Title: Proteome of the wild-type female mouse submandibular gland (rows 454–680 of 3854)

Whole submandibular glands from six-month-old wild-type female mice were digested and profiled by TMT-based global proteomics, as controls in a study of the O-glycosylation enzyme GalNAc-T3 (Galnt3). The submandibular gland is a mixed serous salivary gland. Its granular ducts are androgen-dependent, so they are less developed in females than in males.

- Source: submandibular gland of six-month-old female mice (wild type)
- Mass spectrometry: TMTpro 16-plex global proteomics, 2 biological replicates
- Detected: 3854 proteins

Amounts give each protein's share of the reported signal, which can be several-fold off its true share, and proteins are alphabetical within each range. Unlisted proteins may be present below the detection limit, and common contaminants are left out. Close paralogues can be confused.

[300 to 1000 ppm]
Abhd14b; Acaca; Aco1; Actr3; Adh1; Ahsg; Aimp1; Akr1a1; Akr7a2; Aldh3a2; Aldh4a1; Anxa11; Ap3b1; Arfgap3; Arg1; Arpc2; Asl; Ass1; Atp13a1; Atp6v1a; Bcat2; Bpnt1; Ca2.
Capzb; Cavin1; Cct7; Cdh1; Cenpv; Cgnl1; Chchd3; Clybl; Cmpk1; Cndp2; Cnn1; Cobll1; Col1a1; Col1a2; Cope; Coro1b; Cox6c; Cpt2; Csad; Csde1; Csrp1; Ctnnb1; Cyc1.
Cyp2s1; Dbi; Dctn1; Dctn2; Ddb1; Ddost; Dhrs4; Dhx9; Dnase1; Dpp3; Dpyd; Dpysl2; Ech1; Ehd2; Ehd4; Eif2s2; Eif2s3x; Eif3e; Eif3f; Eif3h; Eif3l; Eif4b; Eif5.
Eif5b; Erlin2; Fam3d; Fbp2; Fga; Fgg; Fkbp11; Gale; Gc; Gcdh; Gfus; Glg1; Glo1; Glod4; Glul; Gmds; Gnb2; Got1; Gpd1l; Grhpr; Gsr; Gsto1; Hars1.
Hexb; Hibadh; Hint1; Hnrnpa3; Hnrnpc; Hnrnpd; Hnrnph1; Hnrnpl; Hnrnpul2; Hspa1a; Ide; Ighm; Igkc; Itgb1; Itgb4; Khsrp; Klk1b5; Lama5; Lasp1; Lgals1; Lima1; Lonp1; Lrba.
Macf1; Manf; Mccc1; Mccc2; Me1; Mmut; Mtco2; Mvp; Mydgf; Myh14; Myh4; Myl12b; Myl6; Mylk; Naca; Naxd; Ndufa8; Ndufb5; Ndufs2; Nid2; Nme2; Nono; Npepps.
Numa1; Ola1; Pak2; Pdxk; Pgp; Plxnb2; Pon3; Por; Ppa1; Ppp2r1a; Prdx3; Prkaca; Prpf8; Psap; Psat1; Psma1; Psma4; Psma6; Psma7; Psmc1; Psmc2; Psmc3; Psmd11.
Psmd2; Psme1; Ptbp1; Pura; Pycr2; Rab10; Rab11b; Rab1b; Rab27b; Rab2a; Rab3d; Rab7a; Rac1; Rad23b; Ran; Rap1gap; Rbmxl1; Rcn1; Rhoa; Rpl14; Rpl18; Rpl30; Rpl31.
Rpl35; Rps14; Rps15a; Rps24; Rps5; Sacm1l; Samhd1; Sar1b; Scfd1; Sec16a; Sec22b; Sec23ip; Sec61a1; Septin2; Septin7; Serbp1; Serpina1b; Sfpq; Sfxn1; Shmt2; Slc25a1; Slc25a11; Slc25a4.
Srprb; Srsf1; Ssb; St3gal1; Stt3a; Thop1; Tm9sf2; Tm9sf3; Tmed2; Top2b; Tram1; Trim28; Tuba4a; Txndc5; Ugp2; Usp5; Vwa5a; Ywhab; Ywhag; Ywhah.